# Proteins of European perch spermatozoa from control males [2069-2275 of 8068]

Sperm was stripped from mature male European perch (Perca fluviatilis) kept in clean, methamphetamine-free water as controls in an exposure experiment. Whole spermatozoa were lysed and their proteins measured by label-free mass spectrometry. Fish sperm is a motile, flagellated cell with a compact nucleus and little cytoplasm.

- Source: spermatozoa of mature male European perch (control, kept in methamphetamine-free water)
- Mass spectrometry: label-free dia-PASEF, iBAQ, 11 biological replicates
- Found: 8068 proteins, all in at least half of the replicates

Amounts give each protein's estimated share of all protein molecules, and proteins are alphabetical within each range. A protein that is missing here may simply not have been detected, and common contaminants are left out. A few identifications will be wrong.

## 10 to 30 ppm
Polyribonucleotide 5-hydroxyl-kinase Clp1 (CLP1); Eukaryotic translation initiation factor 3 subunit F (EIF3F); PX domain-containing protein (EPR50_G00002010); Hyaluronan and proteoglycan link protein 3 (EPR50_G00002360); Growth arrest-specific protein 6 (EPR50_G00003310); EGF-like domain-containing protein (EPR50_G00007640); Receptor for retinol uptake STRA6 (EPR50_G00007950); Mannosyl-oligosaccharide glucosidase (EPR50_G00018080); Bloodthirsty-related gene family, member 1 (EPR50_G00021650); Protein moonraker (EPR50_G00022220); Cylicin N-terminal domain-containing protein (EPR50_G00028200); 4Fe-4S ferredoxin-type domain-containing protein (EPR50_G00029060); ABC transporter domain-containing protein (EPR50_G00031950); Fibrinogen C-terminal domain-containing protein (EPR50_G00034610); receptor protein serine/threonine kinase (EPR50_G00040410); Cytospin-A (EPR50_G00046630); Trichoplein keratin filament-binding protein (EPR50_G00050430); Uncharacterized protein (EPR50_G00054610); U3 small nucleolar RNA-associated protein 11 (EPR50_G00061560); Uncharacterized protein (EPR50_G00062360); Little elongation complex subunit 1 (EPR50_G00067410).
BTB domain-containing protein (EPR50_G00072270); LEM domain-containing protein (EPR50_G00073460); DLG associated protein 4 (EPR50_G00073850); CCHC-type zinc finger nucleic acid binding protein (EPR50_G00074420); PDZ domain-containing protein (EPR50_G00075040); Zinc finger CCCH-type with G patch domain-containing protein (EPR50_G00080010); RRM domain-containing protein (EPR50_G00081970); Spindle and kinetochore-associated protein 1 (EPR50_G00083280); Myosin tail domain-containing protein (EPR50_G00083960); Basic helix-loop-helix ARNT-like protein 1 (EPR50_G00084690); Fish virus induced TRIM protein (EPR50_G00085400); CUGBP Elav-like family member 2 (EPR50_G00086990); Phospholipid-transporting ATPase (EPR50_G00087590); Amyloid-beta A4 precursor protein-binding family A member 3 (EPR50_G00087670); Formamidopyrimidine-DNA glycosylase catalytic domain-containing protein (EPR50_G00088570); Uncharacterized protein (EPR50_G00089640); Dynein axonemal intermediate chain 4 (EPR50_G00090730); Collagen beta(1-O)galactosyltransferase 2 (EPR50_G00097590); Choline transporter-like protein (EPR50_G00097830); Cystathionine gamma-lyase (EPR50_G00099700); Securin (EPR50_G00106030).
Polyamine-modulated factor 1 (EPR50_G00107680); FYVE-type domain-containing protein (EPR50_G00109770); G-protein coupled receptors family 1 profile domain-containing protein (EPR50_G00112320); Meprin A subunit (EPR50_G00125970); EF-hand domain-containing protein (EPR50_G00126060); HECT domain-containing protein (EPR50_G00128170); RING-type E3 ubiquitin transferase (EPR50_G00141360); Fork-head domain-containing protein (EPR50_G00149830); Uncharacterized protein (EPR50_G00155980); Fibrinogen C-terminal domain-containing protein (EPR50_G00159090); Histone acetyltransferase (EPR50_G00162290); Bcl-2-like protein 12 (EPR50_G00163310); JmjC domain-containing protein (EPR50_G00164430); M-phase phosphoprotein 9 (EPR50_G00172060); Rabphilin-3A (EPR50_G00172230); ribonuclease H (EPR50_G00174590); Thioredoxin-dependent peroxide reductase, mitochondrial (EPR50_G00175710); Arginyl-tRNA--protein transferase 1 (EPR50_G00176130); C3H1-type domain-containing protein (EPR50_G00177110); Glucagon / GIP / secretin / VIP family domain-containing protein (EPR50_G00180850); acetyl-CoA C-acetyltransferase (EPR50_G00188980).
Plasminogen (EPR50_G00191060); Proline-rich nuclear receptor coactivator 1 (EPR50_G00191410); AH domain-containing protein (EPR50_G00194090); Very long-chain specific acyl-CoA dehydrogenase, mitochondrial (EPR50_G00197010); Intraflagellar transport protein 43 homolog (EPR50_G00203810); Brain-enriched guanylate kinase-associated protein (EPR50_G00205440); Spermatogenesis-associated protein 7 homolog (EPR50_G00205930); Ensconsin-like (EPR50_G00207330); F-box domain-containing protein (EPR50_G00209550); RING-type domain-containing protein (EPR50_G00224530); RING-type domain-containing protein (EPR50_G00225320); Myb-like domain-containing protein (EPR50_G00231700); Calcineurin-like phosphoesterase domain-containing protein (EPR50_G00234420); Radixin (EPR50_G00237770); Tensin (EPR50_G00238810); Pannexin (PANX); ETAA1 activator of ATR kinase (PFLUV_G00001350); Homeobox domain-containing protein (PFLUV_G00001510); G-protein coupled receptors family 3 profile domain-containing protein (PFLUV_G00002670); SH2 domain-containing protein (PFLUV_G00004510); GH84 domain-containing protein (PFLUV_G00005270).
Mitochondrial dicarboxylate carrier (PFLUV_G00005980); vesicle-fusing ATPase (PFLUV_G00006130); Importin subunit alpha (PFLUV_G00006700); Ubiquitin-activating enzyme E1 C-terminal domain-containing protein (PFLUV_G00008900); HECT domain-containing protein (PFLUV_G00010720); tRNA-binding domain-containing protein (PFLUV_G00010780); TFIIS N-terminal domain-containing protein (PFLUV_G00015140); DNA-(apurinic or apyrimidinic site) lyase (PFLUV_G00016720); EF-hand domain-containing protein (PFLUV_G00017090); PH domain-containing protein (PFLUV_G00017740); Structural maintenance of chromosomes protein (PFLUV_G00023220); Transcriptional adapter (PFLUV_G00024510); C-mannosyltransferase DPY19L3 (PFLUV_G00027640); Ig-like domain-containing protein (PFLUV_G00028860); Pirin (PFLUV_G00030400); Guanine nucleotide-binding protein G(O) subunit alpha (PFLUV_G00032820); Uncharacterized protein (PFLUV_G00034250); DNA/RNA-binding protein Alba-like domain-containing protein (PFLUV_G00035100); Dipeptidase (PFLUV_G00035110); Uncharacterized protein (PFLUV_G00038620); Ras-associating domain-containing protein (PFLUV_G00042370).
peptide chain release factor N(5)-glutamine methyltransferase (PFLUV_G00046020); Coiled-coil domain-containing protein 30 (PFLUV_G00046220); Synapsin IIb (PFLUV_G00046480); C2H2-type domain-containing protein (PFLUV_G00046780); Peptidase metallopeptidase domain-containing protein (PFLUV_G00051440); E3 ubiquitin-protein ligase makorin-2 (PFLUV_G00051730); PB1 domain-containing protein (PFLUV_G00052270); Kelch domain-containing protein 8B (PFLUV_G00062620); Histone acetyltransferase (PFLUV_G00066530); Calcium-transporting ATPase (PFLUV_G00066920); E3 ubiquitin-protein ligase RNF10 (PFLUV_G00068260); Hcy-binding domain-containing protein (PFLUV_G00069570); Peptidase M12B domain-containing protein (PFLUV_G00073140); BAR domain-containing protein (PFLUV_G00076340); CMP/dCMP-type deaminase domain-containing protein (PFLUV_G00086250); Uncharacterized protein (PFLUV_G00091300); NTR domain-containing protein (PFLUV_G00092310); CCHC-type domain-containing protein (PFLUV_G00102770); Translin-associated factor X-interacting protein 1 N-terminal domain-containing protein (PFLUV_G00102810); DNA topoisomerase I (PFLUV_G00103620); t-SNARE coiled-coil homology domain-containing protein (PFLUV_G00105040).
Homeobox domain-containing protein (PFLUV_G00106180); Sushi domain-containing protein (PFLUV_G00106940); MHD domain-containing protein (PFLUV_G00108140); CREB regulated transcription coactivator 1 (PFLUV_G00108970); Uncharacterized protein (PFLUV_G00111200); 14 kDa phosphohistidine phosphatase (PFLUV_G00111280); Enoyl CoA hydratase domain containing 2 (PFLUV_G00112970); Exocyst complex component Sec3 PIP2-binding N-terminal domain-containing protein (PFLUV_G00115010); 3CxxC-type domain-containing protein (PFLUV_G00115200); C2 domain-containing protein (PFLUV_G00115300); Family with sequence similarity 122B (PFLUV_G00117050); Janus kinase and microtubule-interacting protein C-terminal domain-containing protein (PFLUV_G00123400); LCCL domain-containing protein (PFLUV_G00130700); PUM-HD domain-containing protein (PFLUV_G00130940); Nucleoporin NDC1 (PFLUV_G00133730); Phosphodiesterase (PFLUV_G00134550); Protein THEM6 (PFLUV_G00134630); guanylate kinase (PFLUV_G00135110); GYF domain-containing protein (PFLUV_G00136050); Transcription factor JunD (PFLUV_G00139600); Nuclear receptor coactivator 2 (PFLUV_G00140520).
t-SNARE coiled-coil homology domain-containing protein (PFLUV_G00143370); non-specific serine/threonine protein kinase (PFLUV_G00145350); Uncharacterized protein (PFLUV_G00145700); Cis-aconitate decarboxylase (PFLUV_G00147340); GATA-type domain-containing protein (PFLUV_G00151150); Uncharacterized protein (PFLUV_G00153560); Asteroid domain-containing protein (PFLUV_G00154890); Protein Abitram (PFLUV_G00155000); BRO1 domain-containing protein (PFLUV_G00155370); Elongation factor 1-alpha (PFLUV_G00159080); Flotillin (PFLUV_G00159420); Uncharacterized protein (PFLUV_G00160070); Small ribosomal subunit protein uS13 (PFLUV_G00160510); Fibronectin type-III domain-containing protein (PFLUV_G00160800); GYF domain-containing protein (PFLUV_G00163970); RING-type domain-containing protein (PFLUV_G00166470); LRAT domain-containing protein (PFLUV_G00171790); Mitogen-activated protein kinase (PFLUV_G00172170); CARD domain-containing protein (PFLUV_G00173920); ST8 alpha-N-acetyl-neuraminide alpha-2,8-sialyltransferase 6 (PFLUV_G00179830); leucine--tRNA ligase (PFLUV_G00189780).
PX domain-containing protein (PFLUV_G00189930); DUF4592 domain-containing protein (PFLUV_G00192430); Uncharacterized protein (PFLUV_G00193330); LIM homeobox 6 (PFLUV_G00200830); Ribosome biogenesis protein BRX1 homolog (PFLUV_G00202790); Torsin-1A (PFLUV_G00204080); ATP-dependent RNA helicase (PFLUV_G00205180); Myristoylated alanine-rich C-kinase substrate (PFLUV_G00208220); Syntaxin-7 (PFLUV_G00211770); Eukaryotic translation initiation factor 2 subunit 1 (PFLUV_G00214940); CCAAT-binding factor domain-containing protein (PFLUV_G00217190); Fibroblast growth factor binding protein 3 (PFLUV_G00219710); ZBR-type domain-containing protein (PFLUV_G00220980); RGS domain-containing protein (PFLUV_G00221500); Coiled-coil serine-rich protein 2 (PFLUV_G00221590); Major facilitator superfamily (MFS) profile domain-containing protein (PFLUV_G00221780); Angiotensinogen (PFLUV_G00221910); Core histone macro-H2A (PFLUV_G00227830); PRKR-like endoplasmic reticulum kinase (PFLUV_G00229100); Sodium/calcium exchanger membrane region domain-containing protein (PFLUV_G00229950); Myristoylated alanine-rich C-kinase substrate (PFLUV_G00231910).
C2H2-type domain-containing protein (PFLUV_G00233300); 1-phosphatidylinositol 4,5-bisphosphate phosphodiesterase (PFLUV_G00234940); Fibrinogen C-terminal domain-containing protein (PFLUV_G00238650); SKICH domain-containing protein (PFLUV_G00240200); Protein-tyrosine-phosphatase (PFLUV_G00241090); G-protein coupled receptors family 1 profile domain-containing protein (PFLUV_G00242500); Metavinculin (PFLUV_G00242710); Speckle targeted PIP5K1A-regulated poly(A) polymerase (PFLUV_G00245260); Uncharacterized protein (PFLUV_G00245330); Serine/threonine-protein kinase SBK1 (PFLUV_G00248020); Extracellular sulfatase (PFLUV_G00255580); Amyloid beta A4 precursor protein-binding family B member 1-interacting protein (PFLUV_G00257980); Peptidase M13 N-terminal domain-containing protein (PFLUV_G00258260); phenylalanine--tRNA ligase (PFLUV_G00259380); Uncharacterized protein (PFLUV_G00265920); Gastrin/cholecystokinin type B receptor (PFLUV_G00271000); CRAL-TRIO domain-containing protein (PFLUV_G00274270); BLOC-2 complex member HPS3 C-terminal domain-containing protein (PFLUV_G00274530).